Title: Mical3, F-actin monooxygenase, Rattus norvegicus

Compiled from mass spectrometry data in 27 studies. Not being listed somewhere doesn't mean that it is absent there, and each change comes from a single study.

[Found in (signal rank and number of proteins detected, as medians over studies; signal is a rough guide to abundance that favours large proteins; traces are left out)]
• nucleus accumbens: #1400 of 5900 (2 studies, 540 to 2200)
• neurointermediate lobe of pituitary: #1500 of 7400 (2 studies, 1000 to 2000)
• skeletal muscle: #1400 of 3400 (1 study)
• cardiomyocytes: #1800 of 5500 (1 study)
• left atrium: #1900 of 5600 (1 study)
• primitive heart tube: #2200 of 7100 (1 study)
• heart: #2100 of 6500 (2 studies, 1300 to 3000)
• right atrium: #2100 of 5700 (1 study)
• hippocampus: #2400 of 6800 (4 studies, 1600 to 3100)
• frontal cortex: #2200 of 5800 (2 studies, 1300 to 3100)
• medial prefrontal cortex: #1900 of 4500 (1 study)
• INS-1 cells: #2400 of 5000 (1 study)
• cultured neuronal cells: #2800 of 6300 (1 study)
• cerebellum molecular layer: #2500 of 5100 (1 study)
• cortical neurons: #2400 of 4700 (1 study)
• left ventricle: #2800 of 5400 (1 study)
• spinal cord: #3300 of 6700 (2 studies, 2600 to 4000)
• cerebellar white matter: #2900 of 4900 (1 study)
• medial amygdala: #2800 of 4500 (1 study)
• right ventricle: #3100 of 5300 (1 study)
• atrial cardiomyocytes: #2900 of 4400 (1 study)
• INS-1E cells: #5100 of 10000 (1 study)
• heart primordium: #4700 of 7200 (1 study)

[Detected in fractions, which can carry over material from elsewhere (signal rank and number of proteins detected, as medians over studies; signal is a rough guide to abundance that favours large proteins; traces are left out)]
• frontal cortex, synaptosomes: #1200 of 6700 (1 study)

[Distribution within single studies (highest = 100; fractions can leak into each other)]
• left atrium 100, right atrium 89, left ventricle 47, right ventricle 31
• skeletal muscle 100
• fractions of INS-1E cells: cytoplasm 100, nucleus 52, whole 39, membranes 25

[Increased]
• membrane-enriched fraction of rat L6 myoblast cell line differentiated into myotubes; 3 days of differentiation vs undifferentiated myoblasts: 2.3× (n=3)
• membrane-enriched fraction of rat L6 myoblast cell line differentiated into myotubes; 7-day myotubes vs undifferentiated myoblasts: 2.7× (n=3)

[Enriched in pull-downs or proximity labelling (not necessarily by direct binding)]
• streptavidin pull-downs from cultured rat hippocampal neurons expressing NF186-BirA* chimeras; full-length NF186-BirA* vs NF186ΔFIGQY-BirA* pull-down: quantified only in NF186-BirA* (n=3)

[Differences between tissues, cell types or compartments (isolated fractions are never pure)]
• Rattus norvegicus INS-1E cells; cytoplasm vs total lysate: 1.9× higher (n=3)
• Rattus norvegicus INS-1E cells; membrane fraction vs total lysate: 1.8× lower (n=3)
• heart tissue of rats; left atrium vs left ventricle: 2.1× higher (n=3)
• heart tissue of rats; right atrium vs right ventricle: 2.8× higher (n=3)
• Rattus norvegicus; leg muscle vs kidney: quantified only in leg muscle (n=4)

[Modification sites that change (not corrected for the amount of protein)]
• S1152 phosphorylation (D3ZGN7): differentiated rat L6 myotubes; hyperosmotic stress vs untreated: 3.7× higher (n=3)